**Liver bile acids in C57BL/6 mice at weaning (day 21) versus day 7**

Livers of C57BL/6J mice at 21 days of age, the day of weaning, were compared with those of one-week-old suckling pups. Bile acids were quantified by targeted LC-MS/MS. Deoxycholic acid arises when gut bacteria remove the 7-hydroxyl group of cholic acid, and the liver then reconjugates it with taurine.

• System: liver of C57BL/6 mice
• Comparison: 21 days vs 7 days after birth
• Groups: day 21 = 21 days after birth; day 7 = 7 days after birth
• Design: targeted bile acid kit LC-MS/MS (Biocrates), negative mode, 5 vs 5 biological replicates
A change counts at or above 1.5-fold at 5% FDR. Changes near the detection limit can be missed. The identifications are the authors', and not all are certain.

Of 15 compounds compared, 4 were higher and 2 lower in “day 21” than in “day 7”.

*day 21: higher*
• Taurodeoxycholic acid; 33-fold, 4/4 agree, q=0.001
• Glycocholic acid; 12-fold, 5/5 agree, q=0.05
• Taurochenodeoxycholic acid; 3.2-fold, 5/5 agree, q=0.006
• Tauroursodeoxycholic acid; 3.1-fold, 5/5 agree, q=0.01

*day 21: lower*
• Glycochenodeoxycholic acid; 1.8-fold, 5/5 agree, q=0.05
• Tauromuricholic acid; 1.7-fold, 5/5 agree, q=0.03

Taurodeoxycholic acid, a conjugated secondary bile acid, shows by far the largest increase, which points to growing bacterial 7-dehydroxylation in the gut. Glycocholic acid also rises. Tauromuricholic and glycochenodeoxycholic acid decline modestly.